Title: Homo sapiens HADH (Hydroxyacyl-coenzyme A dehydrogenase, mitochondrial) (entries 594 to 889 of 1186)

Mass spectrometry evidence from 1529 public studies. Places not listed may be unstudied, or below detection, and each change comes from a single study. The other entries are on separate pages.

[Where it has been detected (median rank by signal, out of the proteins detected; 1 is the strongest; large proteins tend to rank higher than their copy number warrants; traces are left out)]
* H1299 cells; rank 1300 of 7300 (3 studies, 880 to 1800)
* bladder cancer cell lines; rank 1100 of 4900 (1 study)
* fibroblasts (Homo sapiens with Human betaherpesvirus 5); rank 1300 of 6900 (1 study)
* BEAS-2B cells; rank 1100 of 5100 (2 studies, 1000 to 1200)
* THP-1 cells (Homo sapiens with Mycobacterium marinum); rank 860 of 3100 (1 study)
* epithelial cells; rank 830 of 2900 (1 study)
* gastric tumor tissue immune cells; rank 630 of 1600 (1 study)
* pancreatic tumor epithelium; rank 880 of 3200 (1 study)
* AGS cells; rank 1100 of 5300 (3 studies, 1100 to 1200)
* lymph node perfusate; rank 600 of 1500 (1 study)
* ChiPS4 cells; rank 970 of 3900 (1 study)
* trigeminal ganglion; rank 760 of 2300 (1 study)
* carotid atherosclerotic plaque; rank 870 of 3000 (2 studies, 540 to 1200)
* hTERT-BJ-5ta fibroblasts; rank 770 of 2300 (1 study)
* HUVEC; rank 1300 of 6300 (6 studies, 710 to 2200)
* mature monocyte-derived dendritic cells (Homo sapiens with human herpesvirus 1); rank 980 of 3800 (1 study)
* thrombus; rank 770 of 2300 (1 study)
* AC16 cells (Homo sapiens with Severe acute respiratory syndrome coronavirus 2); rank 1100 of 4400 (1 study)
* 1321N1 cells; rank 1700 of 11000 (1 study)
* A549 cells (Homo sapiens with Influenza A virus); rank 1300 of 7100 (4 studies, 1000 to 1800)
* osteoblasts; rank 1400 of 7100 (1 study)
* Purkinje cells; rank 940 of 3400 (1 study)
* A549 cells; rank 1300 of 6200 (27 studies, middle half 1000 to 1500)
* neural stem cell spheroids; rank 830 of 2600 (1 study)
* temporal cortex; rank 1100 of 4800 (2 studies)
* hematopoietic stem cells; rank 950 of 3500 (1 study)
* SK-HEP-1 cells; rank 980 of 3600 (1 study)
* liver endothelial cells; rank 1500 of 8400 (1 study)
* pancreatic stroma; rank 730 of 2000 (1 study)
* iPSC-derived neural stem cells; rank 630 of 1500 (1 study)
* monocyte-derived mature dendritic cells (Homo sapiens with Human alphaherpesvirus 2); rank 1000 of 3900 (1 study)
* brain endothelial cells; rank 1500 of 8500 (1 study)
* PANC-1 and stellate cell co-culture; rank 770 of 2200 (1 study)
* umbilical cord blood; rank 770 of 2200 (1 study)
* MDA-MB-231-LM2 cells; rank 1200 of 5600 (1 study)
* cartilage chondrocytes; rank 920 of 3100 (1 study)
* DKFZ-BT40 cells; rank 1200 of 5600 (1 study)
* urothelial tumor cells; rank 1000 of 3700 (1 study)
* iPSC-derived neurons; rank 1400 of 6800 (6 studies, 1000 to 2600)
* neutrophils; rank 920 of 3100 (4 studies, 820 to 1200)
* breast lobules; rank 500 of 900 (1 study)
* intervertebral disc (Homo sapiens with Mycobacterium tuberculosis); rank 620 of 1400 (1 study)
* DKFZ-BT66 cells; rank 1300 of 5700 (1 study)
* Panc-1 cells; rank 1200 of 5300 (7 studies, 430 to 2500)
* fibroblasts; rank 1300 of 5700 (6 studies, 350 to 2900)
* TEX cells; rank 1400 of 6800 (1 study)
* aortic endothelial cells; rank 1300 of 6100 (2 studies, 1100 to 1500)
* pancreatic cancer cell lines; rank 1000 of 3500 (1 study)
* AC16 cells; rank 1400 of 6500 (2 studies, 1300 to 1400)
* mesangial cells; rank 1400 of 6800 (1 study)
* MO3.13 cells; rank 750 of 2000 (3 studies, 710 to 1200)
* HUVEC-CS cells; rank 1300 of 5900 (1 study)
* saliva (microbial community with Homo sapiens); rank 570 of 1100 (1 study)
* oral squamous cell carcinoma; rank 1200 of 4600 (1 study)
* EA.hy926 cells; rank 1500 of 7900 (2 studies, 1500 to 1600)
* blood neutrophils; rank 1100 of 3800 (9 studies, middle half 970 to 1400)
* HFE145 cells; rank 840 of 2400 (1 study)
* lung alveoli; rank 710 of 1700 (1 study)
* A549 cells (Homo sapiens with Influenza B virus); rank 1300 of 5300 (1 study)
* monocyte-derived mature dendritic cells; rank 1100 of 3900 (1 study)
* CFPAC-1 cells; rank 810 of 2200 (2 studies, 710 to 910)
* circulating osteoprogenitor cells; rank 930 of 2900 (1 study)
* internal thoracic artery endothelial cells; rank 960 of 3000 (1 study)
* HFFF-TERT fibroblasts; rank 1400 of 6900 (2 studies, 1200 to 1700)
* SW480 and SW620 cells; rank 1100 of 3700 (1 study)
* CD4+CCR6+ T cells; rank 1200 of 5000 (1 study)
* occipital cortex; rank 1100 of 3800 (1 study)
* iPSC-derived neuronal cells; rank 1500 of 7600 (1 study)
* Caki-1 cells; rank 730 of 1700 (2 studies, 630 to 840)
* A549-ACE2 cells (Homo sapiens with Severe acute respiratory syndrome-related coronavirus); rank 1300 of 5700 (1 study)
* coronary artery endothelial cells; rank 1100 of 3900 (4 studies, 730 to 1100)
* adipose-derived stem cells; rank 980 of 3100 (1 study)
* lymphoblastoid cells; rank 1100 of 3600 (2 studies, 700 to 1400)
* lung endothelial cells; rank 1600 of 8500 (1 study)
* KBM-7 cells; rank 1500 of 7500 (1 study)
* U251 cells; rank 1500 of 6600 (2 studies, 1300 to 1600)
* EBC-1 cells; rank 1300 of 5000 (2 studies, 1200 to 1300)
* SU.86.86 cells; rank 1600 of 7900 (1 study)
* NUGC cells; rank 850 of 2200 (1 study)
* cardiac fibroblasts; rank 1000 of 3200 (2 studies, 800 to 1200)
* HFFF-TERT fibroblasts (Homo sapiens with Vaccinia virus); rank 1500 of 6900 (2 studies, 1300 to 1700)
* SUIT-2 cells; rank 860 of 2300 (2 studies, 790 to 930)
* oral squamous cell carcinoma tissue; rank 740 of 1700 (1 study)
* myotubes; rank 910 of 2500 (3 studies, 750 to 1000)
* lymph node; rank 820 of 2000 (1 study)
* HFFF-TERT fibroblasts (Homo sapiens with human cytomegalovirus); rank 1400 of 5800 (1 study)
* 2102Ep cells; rank 1000 of 3200 (1 study)
* iPSC-derived cortical neurons; rank 1300 of 5500 (2 studies, 1100 to 1600)
* intrahepatic cholangiocarcinoma cell lines; rank 940 of 2700 (1 study)
* tumor pericytes; rank 1400 of 5600 (1 study)
* RT-112 cells; rank 930 of 2600 (2 studies, 750 to 1100)
* SCC61 cells; rank 1100 of 3300 (1 study)
* C1R cells; rank 870 of 2200 (1 study)
* A431/CCKBR cells; rank 1100 of 3500 (1 study)
* OSU-CLL cells; rank 540 of 840 (1 study)
* head and neck squamous cell carcinoma tumor; rank 1800 of 9200 (1 study)
* umbilical vein endothelial cells; rank 1400 of 5400 (5 studies, 740 to 1600)
* skin fibroblasts; rank 1200 of 4100 (9 studies, middle half 860 to 1400)
* mesenchymal stem cells; rank 1300 of 4800 (4 studies, 790 to 1900)
* dermal fibroblasts; rank 1400 of 5300 (10 studies, middle half 1100 to 1600)
* kidney endothelial cells; rank 1700 of 8500 (1 study)
* fibroblasts (Homo sapiens with human cytomegalovirus); rank 1500 of 6600 (1 study)
* mature monocyte-derived dendritic cells; rank 1200 of 3800 (1 study)
* HCA2 fibroblasts; rank 840 of 2000 (1 study)
* NBL-S cells; rank 1200 of 3900 (1 study)
* iPSC-derived neural stem cells (Homo sapiens with Zika virus); rank 730 of 1500 (1 study)
* liver sinusoidal endothelial cells; rank 1600 of 6800 (1 study)
* bone marrow mesenchymal stem cells; rank 1200 of 4000 (3 studies, 740 to 2000)
* HPDE cells; rank 970 of 2500 (1 study)
* U2OS cells; rank 1300 of 4800 (20 studies, middle half 1100 to 1700)
* ES-2 cells; rank 1300 of 4800 (1 study)
* H1944 cells; rank 1000 of 2700 (1 study)
* SKOV3-IP1 cells; rank 1500 of 6300 (1 study)
* JHOC-5 cells; rank 1600 of 6900 (2 studies, 1100 to 2200)
* OE33 cells; rank 1300 of 4600 (2 studies, 1000 to 1600)
* Hep3B2.1-7 cells; rank 1600 of 6600 (1 study)
* astrocytes; rank 1200 of 4000 (3 studies, 440 to 1300)
* urothelial tumoroids; rank 1200 of 3800 (1 study)
* lentoid bodies; rank 1800 of 8700 (1 study)
* gingival crevicular fluid (Homo sapiens with microbial community); rank 980 of 2500 (1 study)
* mural thrombus; rank 820 of 1700 (1 study)
* breast cell lines; rank 960 of 2300 (1 study)
* SK-OV-3 cells; rank 1200 of 3900 (5 studies, 340 to 1500)
* JSQ-3 cells; rank 1100 of 3300 (1 study)
* RERF-LC-KJ cells; rank 1100 of 3300 (1 study)
* Hs 766T cells; rank 990 of 2400 (2 studies, 900 to 1100)
* A-498 cells; rank 1500 of 5300 (2 studies, 1300 to 1700)
* NLF cells; rank 1200 of 3600 (1 study)
* HEL cells; rank 1500 of 5500 (1 study)
* HFFF2 cells (Homo sapiens with Human betaherpesvirus 5); rank 1700 of 6800 (1 study)
* 786-O cells; rank 900 of 1900 (2 studies, 740 to 1100)
* retina; rank 1300 of 4100 (2 studies, 1100 to 1600)
* iPS cells; rank 1200 of 3400 (5 studies, 770 to 1800)
* trophoblast stem cells; rank 1500 of 5200 (2 studies, 1200 to 1800)
* SW1990 cells; rank 1700 of 7000 (1 study)
* amniotic fluid cells; rank 980 of 2200 (2 studies, 750 to 1200)
* WM239A cells; rank 1800 of 7200 (1 study)
* blood outgrowth endothelial cells; rank 1900 of 8300 (1 study)
* intervertebral disc; rank 770 of 1400 (1 study)
* OCI cells; rank 1100 of 2900 (1 study)
* HPAF-II cells; rank 1100 of 2700 (3 studies, 1100 to 1300)
* MEL202 R625G-DEG cells; rank 1900 of 7900 (1 study)
* A375R cells; rank 1600 of 5600 (1 study)
* HFF-1 cells (Homo sapiens with Monkeypox virus); rank 1200 of 3000 (1 study)
* IGROV1 cells; rank 1500 of 5200 (1 study)
* LN-229 cells; rank 940 of 2000 (2 studies, 450 to 1400)
* EGI-1 cells; rank 1600 of 5800 (1 study)
* THP-1 macrophages (Homo sapiens with Vaccinia virus); rank 1800 of 7200 (1 study)
* SW1710 cells; rank 1100 of 2500 (1 study)
* PNT1A cells; rank 1600 of 5300 (1 study)
* H1688 cells; rank 1000 of 2200 (1 study)
* A549-hACE2 cells; rank 1800 of 6700 (1 study)
* WPMY-1 cells; rank 1200 of 3100 (1 study)
* CHME3 cells; rank 1300 of 3800 (1 study)
* cardiac endothelial cells; rank 2000 of 8400 (1 study)
* monocyte-derived dendritic cells; rank 1000 of 2100 (1 study)
* H1975 cells; rank 1200 of 3000 (1 study)
* VM-Cub-1 cells; rank 1100 of 2400 (1 study)
* RCC4 cells; rank 1700 of 6300 (1 study)
* myoblasts; rank 1100 of 2700 (2 studies, 690 to 1600)
* motor cortex; rank 1200 of 3000 (1 study)
* A549-hACE2 cells (Homo sapiens with Severe acute respiratory syndrome coronavirus 2); rank 1800 of 6700 (1 study)
* kidney tubular epithelial cells; rank 2100 of 9200 (1 study)
* foreskin fibroblasts; rank 1200 of 3000 (3 studies, 870 to 2300)
* embryoid bodies; rank 1900 of 7200 (1 study)
* colon cancer cells; rank 1700 of 6100 (1 study)
* HCT116 cells; rank 1600 of 5400 (32 studies, middle half 1300 to 1800)
* gingival epithelial cells; rank 740 of 1100 (1 study)
* UMRC-2 cells; rank 1100 of 2400 (1 study)
* aortic smooth muscle cells; rank 1600 of 5300 (1 study)
* NCI-H1650 cells; rank 1300 of 3300 (1 study)
* meibomian gland carcinoma cells; rank 1400 of 3800 (1 study)
* HCT-15 cells; rank 1800 of 5900 (2 studies, 800 to 2700)
* fibroblastic foci; rank 1200 of 2700 (1 study)
* NCI-H838 cells; rank 1300 of 3100 (1 study)
* CaOV3 cells; rank 1600 of 5000 (1 study)
* epithelium overlying fibroblastic foci; rank 1200 of 2500 (1 study)
* NCM460 cells; rank 860 of 1300 (1 study)
* 451Lu cells; rank 1500 of 4000 (1 study)
* pleura; rank 1700 of 5500 (1 study)
* bone marrow stromal cells; rank 1200 of 2800 (2 studies, 870 to 1600)
* HFFF-TERT fibroblasts (Homo sapiens with Human betaherpesvirus 5); rank 2000 of 7000 (2 studies, 1600 to 2400)
* HFFF2 cells; rank 1900 of 6700 (1 study)
* hTERT RPE-1 cells; rank 2000 of 7100 (3 studies, 1200 to 2700)
* HMEC-1 cells; rank 1400 of 3300 (1 study)
* A549 cells (Homo sapiens with Severe acute respiratory syndrome coronavirus 2); rank 1500 of 4100 (4 studies, 1400 to 2000)
* DU145 cells; rank 1900 of 6200 (2 studies, 1800 to 2000)
* stratum corneum; rank 1400 of 3500 (1 study)
* gastric tumor tissue; rank 920 of 1500 (1 study)
* frontal lobe; rank 1300 of 3000 (1 study)
* C-28/I2 cells; rank 1500 of 3800 (1 study)
* BPH1 cells; rank 960 of 1600 (1 study)
* differentiated SH-SY5Y cells; rank 880 of 1300 (1 study)
* endothelial cells; rank 1600 of 4300 (1 study)
* coronary artery smooth muscle cells; rank 1500 of 3600 (2 studies, 1300 to 1600)
* H1792 cells; rank 1300 of 2900 (1 study)
* cultured breast cell line; rank 2000 of 6900 (1 study)
* HT-1080 cells; rank 1700 of 5000 (5 studies, 710 to 2100)
* uterine fluid; rank 1200 of 2400 (1 study)
* epidermis of skin equivalent; rank 1500 of 3700 (1 study)
* low-grade serous ovarian cancer cells; rank 1500 of 3400 (1 study)
* HK-2 cells (Homo sapiens with Severe acute respiratory syndrome coronavirus 2); rank 1700 of 4300 (1 study)
* dermal lymphatic endothelial cells; rank 1700 of 4600 (1 study)
* HFE cells; rank 1000 of 1700 (1 study)
* dermal microvascular endothelial cells; rank 2100 of 6700 (2 studies, 1800 to 2400)
* cytotrophoblast progenitor cells; rank 1400 of 2900 (1 study)
* MDA-MB-435 cells; rank 1200 of 2000 (1 study)
* intracellular in epithelial cells (Pseudomonas aeruginosa with Homo sapiens); rank 1700 of 4200 (1 study)
* HaCaT cells (Homo sapiens with Human alphaherpesvirus 1); rank 2000 of 5800 (1 study)
* decidua; rank 1100 of 1900 (1 study)
* HMC3 cells; rank 2300 of 8100 (2 studies, 1700 to 3000)
* brain microvascular endothelial cells; rank 1800 of 4900 (5 studies, 1700 to 2400)
* HBEC3-KT cells; rank 1800 of 4600 (1 study)
* placenta; rank 1000 of 1600 (1 study)
* RPTEC/TERT1 cells; rank 1500 of 3300 (2 studies, 1500 to 1600)
* UM-UC-3 cells; rank 1900 of 5200 (1 study)
* NCH82 cells; rank 1300 of 2600 (1 study)
* SiHa cells (Homo sapiens with Human papillomavirus type 16); rank 1600 of 3900 (1 study)
* Tig120 fibroblasts; rank 1600 of 3500 (1 study)
* ovarian clear cell carcinoma cells; rank 2100 of 6100 (1 study)
* outer annulus fibrosus; rank 1000 of 1500 (1 study)
* tear fluid; rank 1500 of 3100 (4 studies, 1200 to 2100)
* ERα-CALUX cells; rank 1800 of 4700 (1 study)
* WM-266-4 cells; rank 1300 of 2500 (1 study)
* myoblasts (Homo sapiens with Zika virus); rank 1600 of 3300 (1 study)
* PL45 cells; rank 1400 of 2500 (1 study)
* anus; rank 1400 of 2600 (1 study)
* lung adenocarcinoma cells; rank 2400 of 7100 (2 studies, 1200 to 3600)
* dental pulp stem cells; rank 1900 of 4400 (1 study)
* triple-negative breast cancer cells; rank 1400 of 2300 (1 study)
* CHP-212 cells; rank 1300 of 1900 (1 study)
* VL-17A cells; rank 2300 of 6100 (1 study)
* placenta barrier model; rank 2500 of 7000 (1 study)
* H226 cells; rank 1700 of 3100 (1 study)
* LX-2 cells; rank 2500 of 7300 (2 studies, 1200 to 3900)
* K029A cells; rank 2400 of 6600 (1 study)
* pancreatic tumor stroma; rank 1300 of 1900 (1 study)
* cholangiocytes; rank 2600 of 7500 (1 study)
* A1847 cells; rank 2100 of 4400 (1 study)
* BeWo b30 cells; rank 2000 of 4000 (1 study)
* giant cell tumor of bone cells; rank 2600 of 7000 (1 study)
* lung microvascular endothelial cells; rank 2200 of 4600 (1 study)
* 1BR3-hTERT cells; rank 2800 of 7400 (1 study)
* WI-38 cells; rank 1700 of 2500 (1 study)
* bone marrow stromal stem cells; rank 2100 of 3700 (1 study)
* HCCLM3 cells; rank 2600 of 5800 (1 study)
* trophectoderm stem cells; rank 2000 of 3000 (1 study)
* fibroblasts (Homo sapiens with Murine respirovirus); rank 3100 of 7300 (1 study)
* SNU-423 cells; rank 3000 of 6600 (1 study)
* blood; rank 2300 of 3400 (1 study)
* LM2 cells; rank 3800 of 7400 (1 study)

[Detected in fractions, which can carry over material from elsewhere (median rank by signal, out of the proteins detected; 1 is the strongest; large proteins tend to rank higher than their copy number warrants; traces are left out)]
* HEK293T cells, mitochondria; rank 53 of 2800 (3 studies, 47 to 100)
* K562 cells, mitochondria soluble fraction; rank 57 of 2200 (1 study)
* liver, low-speed pellet; rank 79 of 3600 (1 study)
* fibroblasts, mitochondria; rank 83 of 2300 (1 study)
* adipocytes, mitochondria; rank 77 of 2000 (1 study)
* K562 cells, mitochondria; rank 110 of 3100 (1 study)
* HD-MB03 cells, nucleus; rank 99 of 2200 (1 study)
* HAP1 cells, mitochondria; rank 130 of 2700 (1 study)
* HEK293 cells, mitochondria; rank 150 of 2900 (7 studies, 32 to 320)
* T47D cells, mitochondria; rank 130 of 2100 (1 study)
* liver, S9 fraction; rank 83 of 850 (1 study)
* HEK293F cells, microsomes; rank 200 of 3500 (1 study)
* HEK293T cells, lysosomes; rank 180 of 2700 (1 study)
* MCF-12F cells, mitochondria; rank 160 of 2100 (1 study)
* P493-6 cells, membranes; rank 180 of 2700 (1 study)
* MDA-MB-231 cells, mitochondria; rank 170 of 2100 (1 study)
* skeletal muscle, mitochondria-enriched fraction; rank 130 of 1100 (1 study)
* HepG2 cells, mitochondria; rank 180 of 1700 (1 study)
* glomerulus, cellular fraction; rank 210 of 2300 (1 study)
* HEK293 cells, nucleus; rank 150 of 1200 (1 study)
* SH-SY5Y cells, mitochondria; rank 260 of 3000 (1 study)
* liver, RIPA-soluble fraction; rank 230 of 2200 (1 study)
* liver, mitochondria; rank 110 of 480 (1 study)
* engineered vascular tissue, ECM-enriched extract (guanidine); rank 440 of 7800 (1 study)
* HEK293 cells, nucleoplasm; rank 310 of 3700 (2 studies, 240 to 370)
* MIA PaCa-2 cells, soluble fraction; rank 230 of 2000 (1 study)
* apoptotic bodies, extracellular vesicles; rank 250 of 2200 (1 study)
* stomach, ultrafiltrate below 10 kDa; rank 220 of 1700 (1 study)
* MCF10A cells, extracellular vesicles; rank 210 of 1300 (2 studies, 94 to 320)
* MDA-MB-231 cells, extracellular vesicles; rank 270 of 2100 (1 study)
* blood plasma, extracellular vesicles; rank 310 of 2700 (2 studies, 220 to 400)
* kidney tubulointerstitium, cellular fraction; rank 270 of 2000 (1 study)
* DiFi cells, supermeres; rank 200 of 1100 (2 studies, 120 to 290)
* activated naive B cells, organelles; rank 130 of 470 (1 study)
* HCT116 cells, mitochondria; rank 200 of 1000 (1 study)
* MM.1S cells, cell surface; rank 340 of 2900 (1 study)
* THP-1 cells, culture medium; rank 280 of 2000 (1 study)
* glioblastoma cells, mitochondria-associated membranes; rank 590 of 7500 (1 study)
* LAPC-4 cells, extracellular vesicles; rank 520 of 5600 (1 study)
* kidney organoids, cellular fraction; rank 460 of 4100 (1 study)
* glioblastoma cells, culture medium; rank 340 of 2300 (1 study)
* gastric mucus, mucus; rank 230 of 970 (1 study)
* MHCCLM3 cells, extracellular vesicles; rank 280 of 1500 (1 study)
* engineered vascular tissue, soluble extract; rank 660 of 8100 (1 study)
* primary hepatocytes, culture medium; rank 220 of 870 (1 study)